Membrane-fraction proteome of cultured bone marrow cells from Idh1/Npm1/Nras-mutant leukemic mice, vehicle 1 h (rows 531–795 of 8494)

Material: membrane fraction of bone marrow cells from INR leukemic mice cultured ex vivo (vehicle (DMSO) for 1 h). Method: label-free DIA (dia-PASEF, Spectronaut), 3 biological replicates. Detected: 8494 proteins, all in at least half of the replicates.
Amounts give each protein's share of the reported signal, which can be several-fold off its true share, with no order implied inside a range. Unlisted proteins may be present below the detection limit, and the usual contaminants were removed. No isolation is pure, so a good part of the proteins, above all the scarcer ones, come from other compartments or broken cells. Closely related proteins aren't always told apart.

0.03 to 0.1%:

| gene | name | known location |
| --- | --- | --- |
| Abcd1 | ATP-binding cassette sub-family D member 1 | peroxisome and mitochondrion |
| Abhd11 | sn-1-specific diacylglycerol lipase ABHD11 | mitochondrion |
| Abhd12 | Lysophosphatidylserine lipase ABHD12 | endoplasmic reticulum and mitochondrion |
| Acad9 | Complex I assembly factor ACAD9, mitochondrial | mitochondrion |
| Acadvl | Very long-chain specific acyl-CoA dehydrogenase, mitochondrial | mitochondrion |
| Acot1 | Acyl-coenzyme A thioesterase 1 | cytoplasm and cytosol |
| Acox3 | Peroxisomal acyl-coenzyme A oxidase 3 | peroxisome |
| Acsf2 | Medium-chain acyl-CoA ligase ACSF2, mitochondrial | mitochondrion |
| Actn4 | Alpha-actinin-4 | nucleus and cytoplasm |
| Afg2a | ATPase family gene 2 protein homolog A | cytoplasm and mitochondrion |
| Aldh18a1 | Delta-1-pyrroline-5-carboxylate synthase | mitochondrion |
| Aldh3a2 | Aldehyde dehydrogenase family 3 member A2 | membrane and microsome membrane |
| Aldh9a1 | 4-trimethylaminobutyraldehyde dehydrogenase | cytoplasm and cytosol |
| Anp32a | Acidic leucine-rich nuclear phosphoprotein 32 family member A | nucleus and cytoplasm |
| Ap2b1 | AP-2 complex subunit beta | cell membrane and membrane |
| Ap2m1 | AP-2 complex subunit mu | cell membrane and membrane |
| Api5 | Apoptosis inhibitor 5 | nucleus and cytoplasm |
| Apobr | Apolipoprotein B receptor | cell membrane |
| Arcn1 | Coatomer subunit delta | cytoplasm and Golgi |
| Arf4 | ADP-ribosylation factor 4 | Golgi and membrane |
| Arl6ip1 | ADP-ribosylation factor-like protein 6-interacting protein 1 | endomembrane system and endoplasmic reticulum |
| Arpc1b | Actin-related protein 2/3 complex subunit 1B | cytoplasm and cytoskeleton |
| Arpc2 | Actin-related protein 2/3 complex subunit 2 | cytoplasm and cytoskeleton |
| Asah1 | Acid ceramidase | lysosome and secreted |
| Atp2b1 | Plasma membrane calcium-transporting ATPase 1 | cell membrane and basolateral cell membrane |
| Atp5mk | ATP synthase F(0) complex subunit k, mitochondrial | mitochondrion |
| Atp6v1e1 | V-type proton ATPase subunit E 1 | apical cell membrane and cytoplasmic vesicle |
| B4galnt1 | Beta-1,4 N-acetylgalactosaminyltransferase 1 | Golgi |
| Bak1 | Bcl-2 homologous antagonist/killer | mitochondrion |
| Bax | Apoptosis regulator BAX | mitochondrion and cytoplasm |
| Bub3 | Mitotic checkpoint protein BUB3 | nucleus and chromosome |
| C3 | Complement C3 | secreted and cell surface |
| C5ar1 | C5a anaphylatoxin chemotactic receptor 1 | cell membrane and cytoplasmic vesicle |
| Calm1/Calm2/Calm3 | Calmodulin-1 | cytoplasm and cytoskeleton |
| Calu | Calumenin | endoplasmic reticulum and Golgi |
| Camp | Cathelicidin antimicrobial peptide | secreted and vesicle |
| Cap1 | Adenylyl cyclase-associated protein 1 | cell membrane |
| Capg | Macrophage-capping protein | nucleus and cytoplasm |
| Caprin1 | Caprin-1 | cytoplasm and cytoplasmic ribonucleoprotein granule |
| Capza1 | F-actin-capping protein subunit alpha-1 | cytoplasm and cytoskeleton |
| Cbx3 | Chromobox protein homolog 3 | nucleus |
| Cct8 | T-complex protein 1 subunit theta | cytoplasm and cytoskeleton |
| Cd14 | Monocyte differentiation antigen CD14 | cell membrane and secreted |
| Cd48 | CD48 antigen | cell membrane and membrane raft |
| Cdipt | CDP-diacylglycerol--inositol 3-phosphatidyltransferase | endoplasmic reticulum and cell membrane |
| Cers2 | Ceramide synthase 2 | endoplasmic reticulum |
| Cisd1 | CDGSH iron-sulfur domain-containing protein 1 | mitochondrion |
| Clpp | ATP-dependent Clp protease proteolytic subunit, mitochondrial | mitochondrion |
| Cmtm7 | CKLF-like MARVEL transmembrane domain-containing protein 7 | membrane |
| Copa | Coatomer subunit alpha | cytoplasm and Golgi |
| Copb2 | Coatomer subunit beta' | cytoplasm and cytosol |
| Cotl1 | Coactosin-like protein | cytoplasm and cytoskeleton |
| Cox7c | Cytochrome c oxidase subunit 7C, mitochondrial | mitochondrion |
| Creld2 | Protein disulfide isomerase Creld2 | endoplasmic reticulum |
| Csde1 | Cold shock domain-containing protein E1 | cytoplasm and stress granule |
| Csrp1 | Cysteine and glycine-rich protein 1 | nucleus |
| Cst3 | Cystatin-C | secreted |
| Cyb5a | Cytochrome b5 | endoplasmic reticulum and microsome membrane |
| Ddx3x | ATP-dependent RNA helicase DDX3X | cell membrane and nucleus |
| Ddx6 | Probable ATP-dependent RNA helicase DDX6 | cytoplasm and p-body |
| Decr1 | 2,4-dienoyl-CoA reductase [(3E)-enoyl-CoA-producing], mitochondrial | mitochondrion |
| Degs1 | Sphingolipid delta(4)-desaturase DES1 | mitochondrion and endoplasmic reticulum |
| Dglucy | D-glutamate cyclase, mitochondrial | mitochondrion |
| Dhrs7 | Dehydrogenase/reductase SDR family member 7 | endoplasmic reticulum |
| Dnajb11 | DnaJ homolog subfamily B member 11 | endoplasmic reticulum |
| Dpm1 | Dolichol-phosphate mannosyltransferase subunit 1 | endoplasmic reticulum |
| Ebp | 3-beta-hydroxysteroid-Delta(8),Delta(7)-isomerase | endoplasmic reticulum and nucleus |
| Ech1 | Delta(3,5)-Delta(2,4)-dienoyl-CoA isomerase, mitochondrial | mitochondrion and peroxisome |
| Eef1d | Elongation factor 1-delta | nucleus |
| Efhd2 | EF-hand domain-containing protein D2 | membrane raft |
| Ehd4 | EH domain-containing protein 4 | early endosome membrane and recycling endosome membrane |
| Eif4a3 | Eukaryotic initiation factor 4A-III | nucleus and cytoplasm |
| Elane | Neutrophil elastase |  |
| Erh | Enhancer of rudimentary homolog | nucleus |
| Erlin1 | Erlin-1 | endoplasmic reticulum |
| Etfdh | Electron transfer flavoprotein-ubiquinone oxidoreductase, mitochondrial | mitochondrion |
| Ewsr1 | RNA-binding protein EWS | nucleus and cytoplasm |
| Ezr | Ezrin | apical cell membrane and cell projection |
| Fen1 | Flap endonuclease 1 | nucleus and nucleolus |
| Fis1 | Mitochondrial fission 1 protein | mitochondrion and peroxisome |
| Fth1 | Ferritin heavy chain | cytoplasm and cytoplasmic vesicle |
| Fus | RNA-binding protein FUS | nucleus |
| Fyn | Tyrosine-protein kinase Fyn | cytoplasm and nucleus |
| G6pdx | Glucose-6-phosphate 1-dehydrogenase X | cytoplasm and cytosol |
| Gdi2 | Rab GDP dissociation inhibitor beta | cytoplasm and membrane |
| Gfm1 | Elongation factor G, mitochondrial | mitochondrion |
| Ggh | Gamma-glutamyl hydrolase | secreted and extracellular space |
| Glb1 | Beta-galactosidase | lysosome |
| Gmfg | Glia maturation factor gamma |  |
| Gstm1 | Glutathione S-transferase Mu 1 | cytoplasm |
| H6pd | GDH/6PGL endoplasmic bifunctional protein | endoplasmic reticulum |
| Hgsnat | Heparan-alpha-glucosaminide N-acetyltransferase | lysosome |
| Hibadh | 3-hydroxyisobutyrate dehydrogenase, mitochondrial | mitochondrion |
| Hmga1 | High mobility group protein HMG-I/HMG-Y | nucleus and chromosome |
| Hmgcl | Hydroxymethylglutaryl-CoA lyase, mitochondrial | mitochondrion and peroxisome |
| Hsd17b4 | Peroxisomal multifunctional enzyme type 2 | peroxisome |
| Hspa1b | Heat shock 70 kDa protein 1B | cytoplasm and cytoskeleton |
| Ier3ip1 | Immediate early response 3-interacting protein 1 | endoplasmic reticulum |
| Immt | MICOS complex subunit Mic60 | mitochondrion |
| Itgal | Integrin alpha-L | cell membrane |
| Kif5b | Kinesin-1 heavy chain | cytoplasm and cytoskeleton |
| Krt19 | Keratin, type I cytoskeletal 19 |  |
| Lasp1 | LIM and SH3 domain protein 1 | cytoplasm and cell cortex |
| Ldlr | Low-density lipoprotein receptor | cell membrane and membrane |
| Letm1 | Mitochondrial proton/calcium exchanger protein | mitochondrion |
| Lilrb4a | Leukocyte immunoglobulin-like receptor subfamily B member 4A | cell membrane |
| Lmnb1 | Lamin-B1 | nucleus |
| Lrpprc | Leucine-rich PPR motif-containing protein, mitochondrial | mitochondrion and nucleus |
| Man2b1 | Lysosomal alpha-mannosidase | lysosome |
| Marcksl1 | MARCKS-related protein | cytoplasm and cytoskeleton |
| Matr3 | Matrin-3 | nucleus |
| Mcm3 | DNA replication licensing factor MCM3 | nucleus and chromosome |
| Mcm6 | DNA replication licensing factor MCM6 | nucleus and chromosome |
| Mcm7 | DNA replication licensing factor MCM7 | nucleus and chromosome |
| Mesd | LRP chaperone MESD | endoplasmic reticulum |
| Mgst1 | Microsomal glutathione S-transferase 1 | endoplasmic reticulum and mitochondrion |
| Mtch2 | Mitochondrial carrier homolog 2 | mitochondrion |
| Mydgf | Myeloid-derived growth factor | secreted and endoplasmic reticulum |
| Myl11 | Myosin regulatory light chain 11 |  |
| Myl12b | Myosin regulatory light chain 12B |  |
| Myl2 | Myosin regulatory light chain 2, ventricular/cardiac muscle isoform | cytoplasm and myofibril |
| Naga | Alpha-N-acetylgalactosaminidase | lysosome |
| Ncstn | Nicastrin | membrane and cytoplasmic vesicle membrane |
| Ndufa10 | NADH dehydrogenase [ubiquinone] 1 alpha subcomplex subunit 10, mitochondrial | mitochondrion |
| Ndufa9 | NADH dehydrogenase [ubiquinone] 1 alpha subcomplex subunit 9, mitochondrial | mitochondrion |
| Ndufb10 | NADH dehydrogenase [ubiquinone] 1 beta subcomplex subunit 10 | mitochondrion |
| Ndufb3 | NADH dehydrogenase [ubiquinone] 1 beta subcomplex subunit 3 | mitochondrion |
| Ndufb5 | NADH dehydrogenase [ubiquinone] 1 beta subcomplex subunit 5, mitochondrial | mitochondrion |
| Ndufb9 | NADH dehydrogenase [ubiquinone] 1 beta subcomplex subunit 9 | mitochondrion |
| Ndufs8 | NADH dehydrogenase [ubiquinone] iron-sulfur protein 8, mitochondrial | mitochondrion |
| Nfkb1 | Nuclear factor NF-kappa-B p105 subunit | cytoplasm and nucleus |
| Nfu1 | NFU1 iron-sulfur cluster scaffold homolog, mitochondrial | mitochondrion and cytoplasm |
| Nolc1 | Nucleolar and coiled-body phosphoprotein 1 | nucleus and nucleolus |
| Nop56 | Nucleolar protein 56 | nucleus and nucleolus |
| Nop58 | Nucleolar protein 58 | nucleus and nucleolus |
| Npc1 | NPC intracellular cholesterol transporter 1 | late endosome membrane and lysosome |
| Nrm | Nurim | nucleus |
| Nsdhl | Sterol-4-alpha-carboxylate 3-dehydrogenase, decarboxylating | endoplasmic reticulum and lipid droplet |
| Osbpl8 | Oxysterol-binding protein-related protein 8 | endoplasmic reticulum and nucleus |
| Ostc | Oligosaccharyltransferase complex subunit OSTC | endoplasmic reticulum and membrane |
| Pcca | Propionyl-CoA carboxylase alpha chain, mitochondrial | mitochondrion |
| Pccb | Propionyl-CoA carboxylase beta chain, mitochondrial | mitochondrion |
| Pgrmc1 | Membrane-associated progesterone receptor component 1 | microsome membrane and endoplasmic reticulum |
| Pgrmc2 | Membrane-associated progesterone receptor component 2 | membrane and nucleus |
| Plp2 | Proteolipid protein 2 | membrane |
| Pmpca | Mitochondrial-processing peptidase subunit alpha | mitochondrion |
| Ppp2r1a | Serine/threonine-protein phosphatase 2A 65 kDa regulatory subunit A alpha isoform | cytoplasm and nucleus |
| Preb | Guanine nucleotide-exchange factor SEC12 | endoplasmic reticulum and nucleus |
| Prkcd | Protein kinase C delta type | cytoplasm and perinuclear region |
| Prpf19 | Pre-mRNA-processing factor 19 | nucleus and nucleoplasm |
| Prtn3 | Myeloblastin | lysosome and secreted |
| Psma1 | Proteasome subunit alpha type-1 | cytoplasm and nucleus |
| Ptbp3 | Polypyrimidine tract-binding protein 3 |  |
| Puf60 | Poly(U)-binding-splicing factor PUF60 | nucleus |
| Pycr2 | Pyrroline-5-carboxylate reductase 2 | cytoplasm and mitochondrion |
| Rab21 | Ras-related protein Rab-21 | endoplasmic reticulum and Golgi |
| Rab31 | Ras-related protein Rab-31 | early endosome and Golgi |
| Rab3d | Ras-related protein Rab-3D | cell membrane |
| Rab8a | Ras-related protein Rab-8A | cell membrane and Golgi |
| Rab8b | Ras-related protein Rab-8B | cell membrane and cytoplasmic vesicle |
| Ralb | Ras-related protein Ral-B | cell membrane and midbody |
| Rbm39 | RNA-binding protein 39 | nucleus |
| Rcc2 | Protein RCC2 | nucleus and nucleolus |
| Rer1 | Protein RER1 | Golgi |
| Rnh1 | Ribonuclease inhibitor | cytoplasm and nucleus |
| Rpl13a | Large ribosomal subunit protein uL13 | cytoplasm |
| Rpl17 | Large ribosomal subunit protein uL22 | cytoplasm |
| Rpl18a | Large ribosomal subunit protein eL20 | cytoplasm |
| Rpl24 | Large ribosomal subunit protein eL24 | cytoplasm |
| Rpl31 | Large ribosomal subunit protein eL31 | cytoplasm |
| Rpl34 | Large ribosomal subunit protein eL34 | cytoplasm and cytosol |
| Rpl38 | Large ribosomal subunit protein eL38 | cytoplasm |
| Rplp1 | Large ribosomal subunit protein P1 |  |
| Rps12 | Small ribosomal subunit protein eS12 | nucleus and nucleolus |
| Rps16 | Small ribosomal subunit protein uS9 | cytoplasm and nucleus |
| Rps19 | Small ribosomal subunit protein eS19 | cytoplasm and nucleus |
| Rps21 | Small ribosomal subunit protein eS21 | cytoplasm and cytosol |
| Rps7 | Small ribosomal subunit protein eS7 | cytoplasm and cytoskeleton |
| Rrbp1 | Ribosome-binding protein 1 | endoplasmic reticulum |
| Rtn3 | Reticulon-3 | endoplasmic reticulum and Golgi |
| Ruvbl1 | RuvB-like 1 | nucleus and nucleoplasm |
| S100a6 | Protein S100-A6 | nucleus and cytoplasm |
| Sacm1l | Phosphatidylinositol-3-phosphatase SAC1 | endoplasmic reticulum and Golgi |
| Scfd1 | Sec1 family domain-containing protein 1 | cytoplasm and endoplasmic reticulum |
| Sdhc | Succinate dehydrogenase cytochrome b560 subunit, mitochondrial | mitochondrion |
| Sdhd | Succinate dehydrogenase [ubiquinone] cytochrome b small subunit, mitochondrial | mitochondrion |
| Selenof | Selenoprotein F | endoplasmic reticulum |
| Serpinb1a | Leukocyte elastase inhibitor A | secreted and cytoplasm |
| Sf3b1 | Splicing factor 3B subunit 1 | nucleus |
| Slc1a5 | Neutral amino acid transporter B(0) | cell membrane and melanosome |
| Slc25a1 | Tricarboxylate transport protein, mitochondrial | mitochondrion |
| Slc25a13 | Electrogenic aspartate/glutamate antiporter SLC25A13, mitochondrial | mitochondrion |
| Slc44a2 | Choline transporter-like protein 2 | cell membrane and mitochondrion |
| Snrnp70 | U1 small nuclear ribonucleoprotein 70 kDa | nucleus and nucleoplasm |
| Snrpd1 | Small nuclear ribonucleoprotein Sm D1 | cytoplasm and cytosol |
| Snrpe | Small nuclear ribonucleoprotein E | cytoplasm and cytosol |
| Soat1 | Sterol O-acyltransferase 1 | endoplasmic reticulum |
| Sptbn1 | Spectrin beta chain, non-erythrocytic 1 | cytoplasm and cytoskeleton |
| Srprb | Signal recognition particle receptor subunit beta | endoplasmic reticulum |
| Ssr3 | Translocon-associated protein subunit gamma | endoplasmic reticulum |
| Stim1 | Stromal interaction molecule 1 | cell membrane and endoplasmic reticulum |
| Stoml2 | Stomatin-like protein 2, mitochondrial | cell membrane and mitochondrion |
| Sts | Steryl-sulfatase | microsome membrane and endoplasmic reticulum |
| Tap2 | Antigen peptide transporter 2 | endoplasmic reticulum |
| Timm50 | Mitochondrial import inner membrane translocase subunit TIM50 | mitochondrion |
| Tm9sf2 | Transmembrane 9 superfamily member 2 | endosome membrane and Golgi |
| Tm9sf3 | Transmembrane 9 superfamily member 3 | membrane |
| Tm9sf4 | Transmembrane 9 superfamily member 4 | membrane and Golgi |
| Tmco1 | Calcium load-activated calcium channel | endoplasmic reticulum and Golgi |
| Tmed2 | Transmembrane emp24 domain-containing protein 2 | cytoplasmic vesicle membrane and cytoplasmic vesicle |
| Tmed5 | Transmembrane emp24 domain-containing protein 5 | endoplasmic reticulum and Golgi |
| Tmem109 | Voltage-gated monoatomic cation channel TMEM109 | nucleus and endoplasmic reticulum |
| Tmem167a | Protein kish-A | Golgi |
| Tmx1 | Thioredoxin-related transmembrane protein 1 | endoplasmic reticulum and mitochondrion |
| Tmx4 | Thioredoxin-related transmembrane protein 4 | nucleus and endoplasmic reticulum |
| Tomm40 | Mitochondrial import receptor subunit TOM40 homolog | mitochondrion |
| Tomm70 | Mitochondrial import receptor subunit TOM70 | mitochondrion |
| Tpt1 | Translationally-controlled tumor protein | cytoplasm |
| Tuba3a | Tubulin alpha-3 chain | cytoplasm and cytoskeleton |
| Txn | Thioredoxin | nucleus and cytoplasm |
| Uba1 | Ubiquitin-like modifier-activating enzyme 1 | cytoplasm and mitochondrion |
| Ube2i | SUMO-conjugating enzyme UBC9 | nucleus and cytoplasm |
| Ube2n | Ubiquitin-conjugating enzyme E2 N | nucleus and cytoplasm |
| Uqcr10 | Cytochrome b-c1 complex subunit 9 | mitochondrion |
| Vat1 | Synaptic vesicle membrane protein VAT-1 homolog | cytoplasm and mitochondrion |
| Vwa5a | von Willebrand factor A domain-containing protein 5A |  |
| Wdr1 | WD repeat-containing protein 1 | cytoplasm and cytoskeleton |
| Ybx3 | Y-box-binding protein 3 | cytoplasm and nucleus |
| Ywhag | 14-3-3 protein gamma | cytoplasm and cytosol |
| Zmpste24 | CAAX prenyl protease 1 homolog | endoplasmic reticulum and nucleus |

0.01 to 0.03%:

| symbol | protein name | known location |
| --- | --- | --- |
| Akr1b1 | Aldo-keto reductase family 1 member B1 | cytoplasm |
| Aldh3b1 | Aldehyde dehydrogenase family 3 member B1 | cell membrane |
| Alg5 | Dolichyl-phosphate beta-glucosyltransferase | endoplasmic reticulum |
| Atp5pf | ATP synthase peripheral stalk subunit F6, mitochondrial | mitochondrion |
| Cct3 | T-complex protein 1 subunit gamma | cytoplasm |
| Cd180 | CD180 antigen | cell membrane |
| Ddx21 | Nucleolar RNA helicase 2 | nucleus and nucleolus |
| Ehd1 | EH domain-containing protein 1 | recycling endosome membrane and early endosome membrane |
| Ermp1 | Endoplasmic reticulum metallopeptidase 1 | endoplasmic reticulum |
| Gatm | Glycine amidinotransferase, mitochondrial | mitochondrion |
| Glg1 | Golgi apparatus protein 1 | cell membrane and Golgi |
| Gpnmb | Transmembrane glycoprotein NMB | cell membrane and melanosome membrane |
| Hibch | 3-hydroxyisobutyryl-CoA hydrolase, mitochondrial | mitochondrion |
| Icam1 | Intercellular adhesion molecule 1 | membrane |
| Lta4h | Leukotriene A-4 hydrolase | cytoplasm |
| Mcm2 | DNA replication licensing factor MCM2 | nucleus and chromosome |
| Ndufs2 | NADH dehydrogenase [ubiquinone] iron-sulfur protein 2, mitochondrial | mitochondrion |
| Ndufs7 | NADH dehydrogenase [ubiquinone] iron-sulfur protein 7, mitochondrial | mitochondrion |
| Ndufv2 | NADH dehydrogenase [ubiquinone] flavoprotein 2, mitochondrial | mitochondrion |
| Nucb2 | Nucleobindin-2 | cytoplasm and perikaryon |
| Paics | Bifunctional phosphoribosylaminoimidazole carboxylase/phosphoribosylaminoimidazole succinocarboxamide synthetase |  |
| Pitrm1 | Presequence protease, mitochondrial | mitochondrion |
| Plgrkt | Plasminogen receptor (KT) | cell membrane |
| Psme1 | Proteasome activator complex subunit 1 |  |
| Rps11 | Small ribosomal subunit protein uS17 | cytoplasm and nucleus |
| Rps15 | Small ribosomal subunit protein uS19 | cytoplasm |
| Scamp3 | Secretory carrier-associated membrane protein 3 | membrane |
| Snap23 | Synaptosomal-associated protein 23 | cell membrane and synapse |
| Sumo1 | Small ubiquitin-related modifier 1 | nucleus and cytoplasm |
| Timm44 | Mitochondrial import inner membrane translocase subunit TIM44 | mitochondrion |
| U2af1 | Splicing factor U2AF 35 kDa subunit | nucleus |
| U2af2 | Splicing factor U2AF 65 kDa subunit | nucleus |
| Ube2l3 | Ubiquitin-conjugating enzyme E2 L3 | nucleus and cytoplasm |
| Uqcrb | Cytochrome b-c1 complex subunit 7 | mitochondrion |
| Ywhae | 14-3-3 protein epsilon | nucleus and cytoplasm |